# Os02g0793700 protein (Os02g0793700), Oryza sativa

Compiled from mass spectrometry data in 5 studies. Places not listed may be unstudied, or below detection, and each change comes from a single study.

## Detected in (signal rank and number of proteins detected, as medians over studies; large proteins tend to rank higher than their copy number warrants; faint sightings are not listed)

- shoot | #300 of 4300 (1 study)
- shoot (Oryza sativa with Rhizoctonia solani) | #330 of 4300 (1 study)
- seedling | #570 of 4200 (1 study)
- seed | #800 of 6000 (1 study)
- leaf | #950 of 7800 (3 studies, 230 to 2800)

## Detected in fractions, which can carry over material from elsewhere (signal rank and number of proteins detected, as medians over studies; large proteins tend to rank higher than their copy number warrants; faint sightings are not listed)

- shoot, extracellular vesicles | #520 of 3900 (1 study)
- shoot, extracellular vesicles (Oryza sativa with Rhizoctonia solani) | #580 of 3300 (1 study)